== Effect of PHO81 deletion on the Saccharomyces cerevisiae proteome under phosphate starvation ==

Yeast of the W303 background lacking PHO81 was compared with wild type after both were starved of phosphate. Pho81 binds inositol pyrophosphate signals through its SPX domain and inhibits the cyclin-dependent kinase Pho80–Pho85. That inhibition lets the transcription factor Pho4 enter the nucleus and switch on phosphate-starvation (PHO) genes. Proteins were quantified from the non-phosphorylated peptides left after phosphopeptide enrichment.

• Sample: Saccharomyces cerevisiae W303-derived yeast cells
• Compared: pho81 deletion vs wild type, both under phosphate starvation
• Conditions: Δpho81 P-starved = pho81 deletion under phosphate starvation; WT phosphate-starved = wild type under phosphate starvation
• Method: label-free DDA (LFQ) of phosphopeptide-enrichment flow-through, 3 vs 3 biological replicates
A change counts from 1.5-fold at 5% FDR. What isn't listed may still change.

Of 3210 proteins compared, 103 were higher and 193 lower in “Δpho81 P-starved” than in “WT phosphate-starved”.

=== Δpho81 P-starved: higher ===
Gene name	Description	Fold	Consistent replicates
PDR12	ATP-dependent permease PDR12	11×	3/3
SNZ1	Pyridoxal 5'-phosphate synthase subunit SNZ1	9.9×	3/3
DAL7	Malate synthase 2	5.2×	3/3
STE2	Pheromone alpha factor receptor	3.6×	3/3
ARG4	Argininosuccinate lyase	2.7×	3/3
TY2B-DR2/TY2B-OR2	Transposon Ty2-DR2 Gag-Pol polyprotein	2.7×	3/3
BNA2	Indoleamine 2,3-dioxygenase	2.6×	3/3
ZRT1	Zinc-regulated transporter 1	2.6×	3/3
ADH5	Alcohol dehydrogenase 5	2.6×	3/3
CPA2	Carbamoyl phosphate synthase arginine-specific large chain	2.5×	3/3
MET10	Sulfite reductase [NADPH] flavoprotein component	2.5×	3/3
ARO10	Transaminated amino acid decarboxylase	2.5×	3/3
URA2	Multifunctional protein URA2	2.4×	3/3
YGP1	Protein YGP1	2.4×	3/3
ARG1	Argininosuccinate synthase	2.4×	3/3
CAR1	Arginase	2.3×	3/3
GLY1	Low specificity L-threonine aldolase	2.3×	3/3
DLD3	D-2-hydroxyglutarate--pyruvate transhydrogenase DLD3	2.3×	3/3
HOM3	Aspartokinase	2.3×	3/3
ARG7	Arginine biosynthesis bifunctional protein ArgJ, mitochondrial	2.2×	3/3
YMC2	Carrier protein YMC2, mitochondrial	2.1×	3/3
BNA1	3-hydroxyanthranilate 3,4-dioxygenase	2.1×	3/3
CPA1	Carbamoyl phosphate synthase arginine-specific small chain	2.1×	3/3
GGC1	Mitochondrial GTP/GDP carrier protein 1	2×	3/3
YHI9	Uncharacterized isomerase YHI9	2×	3/3
MET5	Sulfite reductase [NADPH] subunit beta	2×	3/3
YAT2	Carnitine O-acetyltransferase YAT2	2×	3/3
MET3	Sulfate adenylyltransferase	2×	3/3
ASN1	Asparagine synthetase [glutamine-hydrolyzing] 1	2×	3/3
ILV2	Acetolactate synthase catalytic subunit, mitochondrial	2×	3/3
BAT2	Branched-chain-amino-acid aminotransferase, cytosolic	2×	3/3
TY1B-LR3	Transposon Ty1-LR3 Gag-Pol polyprotein	2×	3/3
GDH1	NADP-specific glutamate dehydrogenase 1	1.9×	3/3
MAE1	NAD-dependent malic enzyme, mitochondrial	1.9×	3/3
ALB1	Ribosome biogenesis protein ALB1	1.9×	3/3
ODC2	Mitochondrial 2-oxodicarboxylate carrier 2	1.9×	3/3
SRY1	L-threo-3-hydroxyaspartate ammonia-lyase	1.9×	3/3
MET14	Adenylyl-sulfate kinase	1.9×	3/3
YKL033W-A	Probable pseudouridine-5'-phosphatase YKL033W-A	1.9×	3/3
HOM2	Aspartate-semialdehyde dehydrogenase	1.9×	3/3
VAR1	Small ribosomal subunit protein uS3m	1.9×	3/3
ACS1	Acetyl-coenzyme A synthetase 1	1.9×	3/3
RTK1	Probable serine/threonine-protein kinase RTK1	1.9×	3/3
HIS5	Histidinol-phosphate aminotransferase	1.9×	3/3
SNZ2/SNZ3	Probable pyridoxal 5'-phosphate synthase subunit SNZ2	1.9×	3/3
NRK1	Nicotinamide riboside kinase	1.8×	3/3
SRP40	Suppressor protein SRP40	1.8×	3/3
PDC5	Pyruvate decarboxylase isozyme 2	1.8×	3/3
CIT2	Citrate synthase, peroxisomal	1.8×	3/3
UTH1	Probable secreted beta-glucosidase UTH1	1.8×	3/3
ARO9	Aromatic amino acid aminotransferase 2	1.7×	3/3
STR3	Cystathionine beta-lyase	1.7×	3/3
GTT2	Glutathione S-transferase 2	1.7×	3/3
RHO4	GTP-binding protein RHO4	1.7×	3/3
SAM4	Homocysteine S-methyltransferase 2	1.7×	3/3
ILV1	Threonine dehydratase, mitochondrial	1.7×	3/3
OPI1	Transcriptional repressor OPI1	1.7×	3/3
TMA16	Translation machinery-associated protein 16	1.7×	3/3
SER1	Phosphoserine aminotransferase	1.7×	3/3
PUT1	Proline dehydrogenase, mitochondrial	1.7×	3/3
ARG3	Ornithine carbamoyltransferase	1.7×	3/3
YMC1	Mitochondrial glycine transporter YMC1	1.7×	3/3
HXT3	Low-affinity glucose transporter HXT3	1.7×	3/3
LYS4	Homoaconitase, mitochondrial	1.7×	3/3
AAH1	Adenine deaminase	1.7×	3/3
REE1	Regulation of enolase protein 1	1.7×	3/3
LYS2	L-2-aminoadipate reductase	1.6×	3/3
HIS7	Imidazole glycerol phosphate synthase hisHF	1.6×	3/3
STE12	Protein STE12	1.6×	3/3
IDP1	Isocitrate dehydrogenase [NADP], mitochondrial	1.6×	3/3
MNN5	Alpha-1,2-mannosyltransferase MNN5	1.6×	3/3
ADH4	Alcohol dehydrogenase 4	1.6×	3/3
ADH6	NADP-dependent alcohol dehydrogenase 6	1.6×	3/3
YCR087C-A	UPF0743 protein YCR087C-A	1.6×	3/3
XDJ1	DnaJ protein homolog XDJ1	1.6×	3/3
UTP25	U3 small nucleolar RNA-associated protein 25	1.6×	3/3
LYS1	Saccharopine dehydrogenase [NAD(+), L-lysine-forming]	1.6×	3/3
ARG5,6	Protein ARG5,6, mitochondrial	1.6×	3/3
GCV2	Glycine dehydrogenase (decarboxylating), mitochondrial	1.6×	3/3
AAP1	Alanine/arginine aminopeptidase	1.6×	3/3
MEF2	Ribosome-releasing factor 2, mitochondrial	1.6×	3/3
TRP2	Anthranilate synthase component 1	1.6×	3/3
ARO1	Pentafunctional AROM polypeptide	1.6×	3/3
OCT1	Mitochondrial intermediate peptidase	1.6×	2/2
ECM16	Probable ATP-dependent RNA helicase DHR1	1.6×	3/3
YLR460C	Uncharacterized protein YLR460C	1.6×	3/3
YIH1	Protein IMPACT homolog	1.6×	3/3
ADE1	Phosphoribosylaminoimidazole-succinocarboxamide synthase	1.6×	3/3
ILV6	Acetolactate synthase small subunit, mitochondrial	1.6×	3/3
RHO5	GTP-binding protein RHO5	1.6×	3/3
LEU9	2-isopropylmalate synthase 2, mitochondrial	1.6×	3/3
ACO2	Homocitrate dehydratase, mitochondrial	1.5×	3/3
ORT1	Mitochondrial ornithine transporter 1	1.5×	3/3
CHO2	Phosphatidylethanolamine N-methyltransferase	1.5×	3/3
IMP3	U3 small nucleolar ribonucleoprotein protein IMP3	1.5×	3/3
HCA4	ATP-dependent RNA helicase HCA4	1.5×	3/3
IMP4	U3 small nucleolar ribonucleoprotein protein IMP4	1.5×	3/3
FAB1	1-phosphatidylinositol 3-phosphate 5-kinase FAB1	1.5×	3/3
PXP2	Peroxisomal protein 2	1.5×	3/3
UTR2	Congo red hypersensitive protein 2	1.5×	3/3
SHM2	Serine hydroxymethyltransferase, cytosolic	1.5×	3/3
PNO1	Pre-rRNA-processing protein PNO1	1.5×	3/3
RPS23B/RPS23A	Small ribosomal subunit protein uS12B	1.5×	3/3

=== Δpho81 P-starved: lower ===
Gene	Protein name	Fold	Consistent replicates
PHO5	Repressible acid phosphatase	1800×	3/3
PHO11/PHO12	Acid phosphatase PHO11	120×	3/3
PDC6	Pyruvate decarboxylase isozyme 3	58×	3/3
VTC3	Vacuolar transporter chaperone 3 complex subunit 3	41×	3/3
GRE1	Protein GRE1	38×	3/3
TDA1	Serine/threonine-protein kinase TDA1	13×	3/3
SIP18	Protein SIP18	10×	3/3
YDL218W	Uncharacterized membrane protein YDL218W	9.7×	3/3
VTC1	Vacuolar transporter chaperone complex subunit 1	8.9×	3/3
FMP16	Protein FMP16, mitochondrial	8.1×	3/3
VTC4	Vacuolar transporter chaperone complex subunit 4	8×	3/3
YHR033W	Uncharacterized protein YHR033W	6.5×	3/3
SPG4	Stationary phase protein 4	6.3×	3/3
GND2	6-phosphogluconate dehydrogenase, decarboxylating 2	5.3×	3/3
HXT5	Probable glucose transporter HXT5	4.6×	3/3
GDE1	Glycerophosphocholine phosphodiesterase GDE1	4.3×	3/3
HBT1	Protein HBT1	4.3×	3/3
FMP45	SUR7 family protein FMP45	4.1×	3/3
VTC2	Vacuolar transporter chaperone complex subunit 2	4×	3/3
YGR201C	Putative elongation factor 1 gamma homolog	3.8×	3/3
TMA10	Translation machinery-associated protein 10	3.6×	3/3
HSP30	30 kDa heat shock protein	3.6×	3/3
TKL2	Transketolase 2	3.5×	3/3
MDH2	Malate dehydrogenase, cytoplasmic	3.5×	3/3
PHO8	Repressible alkaline phosphatase	3.2×	3/3
CTT1	Catalase T	3.1×	3/3
ALD3	Aldehyde dehydrogenase [NAD(P)+] 2	3×	3/3
CHA1	Catabolic L-serine/threonine dehydratase	2.9×	3/3
CAT2	Carnitine O-acetyltransferase, mitochondrial	2.9×	3/3
YNL195C	Uncharacterized protein YNL195C	2.9×	3/3
MAF1	Repressor of RNA polymerase III transcription MAF1	2.9×	3/3
FMP40	Protein adenylyltransferase SelO, mitochondrial	2.8×	3/3
COX2	Cytochrome c oxidase subunit 2	2.8×	3/3
PIG2	GSY2-interacting protein PIG2	2.7×	3/3
COX26	Cytochrome c oxidase subunit 26, mitochondrial	2.7×	3/3
YNL194C	Uncharacterized plasma membrane protein YNL194C	2.7×	3/3
ACB1	Acyl-CoA-binding protein	2.6×	3/3
COX13	Cytochrome c oxidase subunit 13, mitochondrial	2.6×	3/3
CBF1	Centromere-binding protein 1	2.6×	3/3
ATH1	Periplasmic acid trehalase ATH1	2.6×	3/3
BDH2	Probable diacetyl reductase [(R)-acetoin forming] 2	2.6×	3/3
YKL107W	Uncharacterized oxidoreductase YKL107W	2.5×	3/3
YNL208W	Uncharacterized protein YNL208W	2.5×	3/3
SOL4	6-phosphogluconolactonase 4	2.5×	3/3
COX1/AI3/AI1/…	Cytochrome c oxidase subunit 1	2.4×	3/3
SLO1	SCOCO-like protein 1	2.4×	3/3
TFS1	Carboxypeptidase Y inhibitor	2.4×	3/3
POT1	3-ketoacyl-CoA thiolase, peroxisomal	2.4×	2/2
ICS2	Increased copper sensitivity protein 2	2.4×	3/3
PST1	Cell wall mannoprotein PST1	2.4×	3/3
SSA3	Heat shock protein SSA3	2.4×	3/3
PAI3	Protease A inhibitor 3	2.3×	3/3
AFI1	ARF3-interacting protein 1	2.3×	3/3
PBI2	Protease B inhibitor 2	2.3×	3/3
RTC3	Restriction of telomere capping protein 3	2.3×	3/3
YDL199C	Putative metabolite transport protein YDL199C	2.3×	3/3
GAD1	Glutamate decarboxylase	2.3×	3/3
VIP1	Inositol hexakisphosphate and diphosphoinositol-pentakisphosphate kinase	2.2×	3/3
STF2	ATPase-stabilizing factor 15 kDa protein	2.2×	3/3
ALR1	Magnesium transporter ALR1	2.2×	3/3
YPK9	Vacuolar cation-transporting ATPase YPK9	2.2×	3/3
PMA2	Plasma membrane ATPase 2	2.1×	3/3
ERR1/ERR2/ERR3	Enolase-related protein 1	2.1×	3/3
KNS1	Dual specificity protein kinase KNS1	2.1×	3/3
GPH1	Glycogen phosphorylase	2.1×	3/3
HSP12	12 kDa heat shock protein	2.1×	3/3
YJR096W	Uncharacterized oxidoreductase YJR096W	2.1×	3/3
GLO1	Glyoxalase I	2.1×	3/3
PHO86	Inorganic phosphate transporter PHO86	2.1×	3/3
YCL012C	UPF0357 protein YCL012C	2.1×	3/3
YMR196W	Uncharacterized protein YMR196W	2.1×	3/3
TSL1	Trehalose synthase complex regulatory subunit TSL1	2×	3/3
RTN2	Reticulon-like protein 2	2×	3/3
GPM2	Phosphoglycerate mutase 2	2×	3/3
AVT1	Vacuolar amino acid transporter 1	2×	3/3
YNL115C	Uncharacterized vacuolar membrane protein YNL115C	2×	3/3
PGM2	Phosphoglucomutase 2	2×	3/3
UIP4	ULP1-interacting protein 4	1.9×	3/3
YMR090W	UPF0659 protein YMR090W	1.9×	3/3
YMR181C	Uncharacterized protein YMR181C	1.9×	2/2
MSC1	Meiotic sister chromatid recombination protein 1	1.9×	3/3
PAH1	Phosphatidic acid phosphohydrolase 1	1.9×	3/3
DDP1	Diphosphoinositol polyphosphate phosphohydrolase DDP1	1.9×	3/3
KCS1	Inositol hexakisphosphate kinase 1	1.9×	3/3
YBR085C-A	Uncharacterized protein YBR085C-A	1.9×	3/3
YPR127W	Putative pyridoxal reductase	1.9×	3/3
GCY1	Glycerol 2-dehydrogenase (NADP(+))	1.9×	3/3
FAA2	Long-chain-fatty-acid--CoA ligase 2	1.9×	2/2
YBR062C	Uncharacterized RING finger protein YBR062C	1.9×	3/3
GRX1	Glutaredoxin-1	1.9×	3/3
YHR138C	Uncharacterized protein YHR138C	1.8×	3/3
MEH1	Protein MEH1	1.8×	3/3
SDT1	Suppressor of disruption of TFIIS	1.8×	3/3
SKN1	Beta-glucan synthesis-associated protein SKN1	1.8×	3/3
GRE2	NADPH-dependent methylglyoxal reductase GRE2	1.8×	3/3
GRX2	Glutaredoxin-2	1.8×	3/3
DPP1	Diacylglycerol pyrophosphate phosphatase 1	1.8×	3/3
DDR48	Stress protein DDR48	1.8×	3/3
COX5B	Cytochrome c oxidase subunit 5B, mitochondrial	1.8×	3/3
HMF1	Protein HMF1	1.8×	3/3
APE3	Aminopeptidase Y	1.8×	3/3
FUN19	SWIRM domain-containing protein FUN19	1.8×	2/2
SRX1	Sulfiredoxin	1.8×	3/3
YJL016W	Uncharacterized protein YJL016W	1.8×	3/3
RNR2	Ribonucleoside-diphosphate reductase small chain 1	1.8×	3/3
TRX1	Thioredoxin-1	1.8×	3/3
ECM30	Protein ECM30	1.8×	3/3
RAX1	Bud site selection protein RAX1	1.8×	3/3
ISN1	IMP-specific 5'-nucleotidase 1	1.8×	3/3
GPA2	Guanine nucleotide-binding protein alpha-2 subunit	1.8×	3/3
ECM38	Glutathione hydrolase proenzyme	1.7×	3/3
YKL091C	CRAL-TRIO domain-containing protein YKL091C	1.7×	3/3
HUB1	Ubiquitin-like modifier HUB1	1.7×	3/3
RPC11	DNA-directed RNA polymerase III subunit RPC10	1.7×	3/3
GPP2	Glycerol-1-phosphate phosphohydrolase 2	1.7×	3/3
HSP32/SNO4	Probable glutathione-independent glyoxalase HSP32	1.7×	3/3
DSE4	Glucan endo-1,3-beta-D-glucosidase 1	1.7×	3/3
DAK1	Dihydroxyacetone kinase 1	1.7×	3/3
COX9	Cytochrome c oxidase subunit 9, mitochondrial	1.7×	2/2
YIL055C	Uncharacterized protein YIL055C	1.7×	3/3
INM1	Inositol monophosphatase 1	1.7×	3/3
YDR461C-A	Uncharacterized protein YDR461C-A	1.7×	3/3
RNR4	Ribonucleoside-diphosphate reductase small chain 2	1.7×	3/3
TRX2	Thioredoxin-2	1.7×	3/3
ATG4	Cysteine protease ATG4	1.7×	2/2
TPS2	Trehalose-phosphatase	1.7×	3/3
RUP1	UBA domain-containing protein RUP1	1.7×	3/3
AAD16	Putative aryl-alcohol dehydrogenase AAD16	1.7×	3/3
GLK1	Glucokinase-1	1.7×	3/3
MDV1	Mitochondrial division protein 1	1.7×	3/3
YGL185C	Putative 2-hydroxyacid dehydrogenase YGL185C	1.7×	3/3
RFS1	Protein RFS1	1.7×	3/3
YDR262W	FAS1 domain-containing protein YDR262W	1.7×	3/3
GPX1	Glutathione peroxidase-like peroxiredoxin 1	1.7×	3/3
YBR287W	Uncharacterized transporter YBR287W	1.7×	3/3
TYE7	Transcription factor TYE7	1.7×	3/3
RUB1	NEDD8-like protein RUB1	1.7×	2/2
COX12	Cytochrome c oxidase subunit 12, mitochondrial	1.7×	3/3
DCS2	Inactive diphosphatase DCS2	1.6×	3/3
UGP1	UTP--glucose-1-phosphate uridylyltransferase	1.6×	3/3
NCA3	Beta-glucosidase-like protein NCA3, mitochondrial	1.6×	3/3
MCR1	NADH-cytochrome b5 reductase 2	1.6×	3/3
CTS1	Endochitinase	1.6×	3/3
INP51	Phosphatidylinositol 4,5-bisphosphate 5-phosphatase INP51	1.6×	3/3
MSP1	Outer mitochondrial transmembrane helix translocase	1.6×	3/3
PET10	Protein PET10	1.6×	3/3
PFK26	6-phosphofructo-2-kinase 1	1.6×	3/3
MUD2	Splicing factor MUD2	1.6×	2/2
IRC24	Benzil reductase ((S)-benzoin forming) IRC24	1.6×	3/3
YPL247C	WD repeat-containing protein YPL247C	1.6×	3/3
MSI1	Histone-binding protein MSI1	1.6×	3/3
ADP1	Probable ATP-dependent permease	1.6×	3/3
CWH41	Mannosyl-oligosaccharide glucosidase	1.6×	3/3
COX19	Cytochrome c oxidase assembly protein COX19	1.6×	3/3
RGI1	Respiratory growth induced protein 1	1.6×	3/3
XKS1	Xylulose kinase	1.6×	3/3
EXG1	Glucan 1,3-beta-glucosidase I/II	1.6×	3/3
YGR130C	Uncharacterized protein YGR130C	1.6×	3/3
MNS1	Endoplasmic reticulum mannosyl-oligosaccharide 1,2-alpha-mannosidase	1.6×	3/3
AST2	Protein AST2	1.6×	3/3
SCW4	Probable family 17 glucosidase SCW4	1.6×	3/3
PNC1	Nicotinamidase	1.6×	3/3
NSA2	Ribosome biogenesis protein NSA2	1.6×	3/3
EIS1	Eisosome protein 1	1.6×	3/3
SPC19	DASH complex subunit SPC19	1.6×	3/3
HSP26	Heat shock protein 26	1.6×	3/3
SPC2	Signal peptidase complex subunit 2	1.5×	3/3
SAF1	SCF-associated factor 1	1.5×	3/3
COX5A	Cytochrome c oxidase subunit 5A, mitochondrial	1.5×	3/3
YHR097C	Uncharacterized protein YHR097C	1.5×	3/3
YGR127W	Uncharacterized protein YGR127W	1.5×	3/3
ATG18	Autophagy-related protein 18	1.5×	3/3
NOP16	Nucleolar protein 16	1.5×	3/3
PHO2	Regulatory protein PHO2	1.5×	3/3
PKH1	Serine/threonine-protein kinase PKH1	1.5×	3/3
MAG2	E3 ubiquitin-protein ligase MAG2	1.5×	2/2
ROD1	Protein ROD1	1.5×	3/3
MPD2	Protein disulfide isomerase MPD2	1.5×	3/3
ARP6	Actin-like protein ARP6	1.5×	2/2
TPS1	Alpha,alpha-trehalose-phosphate synthase [UDP-forming] 56 kDa subunit	1.5×	3/3
NVJ1	Nucleus-vacuole junction protein 1	1.5×	3/3
ARA1	D-arabinose dehydrogenase [NAD(P)+] heavy chain	1.5×	3/3
NNR1	NAD(P)H-hydrate epimerase	1.5×	3/3
TPK2	cAMP-dependent protein kinase type 2	1.5×	3/3
ADR1	Regulatory protein ADR1	1.5×	3/3

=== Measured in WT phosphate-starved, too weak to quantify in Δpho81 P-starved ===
Gene	Description	Replicates detected
INH1	F(1)-ATPase inhibitor IF(1), mitochondrial	3/3
PHO81	Phosphate system positive regulatory protein PHO81	3/3
GIT1	Glycerophosphoinositol transporter 1	3/3
PHM7	Phosphate metabolism protein 7	3/3
YJL045W	Succinate dehydrogenase [ubiquinone] flavoprotein subunit 2, mitochondrial	3/3
RPL15B	Large ribosomal subunit protein eL15B	3/3
THI4	Thiamine thiazole synthase	3/3
PIR3	Cell wall mannoprotein PIR3	3/3

Among the strongest decreases are PHO regulon products: the secreted acid phosphatases PHO5 and PHO11/PHO12 and the VTC polyphosphate polymerase subunits. Alkaline phosphatase PHO8 falls more modestly. This is consistent with the mutant failing to mount the PHO response. Many increases are enzymes of amino acid biosynthesis, notably arginine (ARG1, ARG4, CPA1, CPA2) and sulfur assimilation (MET3, MET5, MET10).